Secretory carrier-associated membrane protein (SCAMP1), Macaca mulatta [F7G220]

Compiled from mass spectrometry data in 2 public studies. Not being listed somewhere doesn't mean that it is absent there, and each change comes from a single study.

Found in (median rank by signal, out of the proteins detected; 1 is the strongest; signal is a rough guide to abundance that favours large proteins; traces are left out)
entorhinal cortex  #280 of 1300 (1 study)
primary visual cortex  #340 of 1200 (1 study)
hypothalamus  #870 of 6100 (1 study)
hippocampus  #860 of 5800 (1 study)
superior temporal gyrus  #1200 of 6000 (1 study)
frontal pole  #1200 of 6000 (1 study)
dorsolateral prefrontal cortex  #520 of 1100 (1 study)
supramarginal gyrus  #1300 of 6200 (1 study)
pituitary gland  #1900 of 7200 (1 study)
carotid artery  #2500 of 4500 (1 study)
cecum  #3500 of 6500 (1 study)
aortic arch  #3000 of 4800 (1 study)
stomach  #3800 of 6600 (1 study)
adrenal gland  #4200 of 7100 (1 study)
spleen  #4100 of 6400 (1 study)
kidney  #4000 of 5900 (1 study)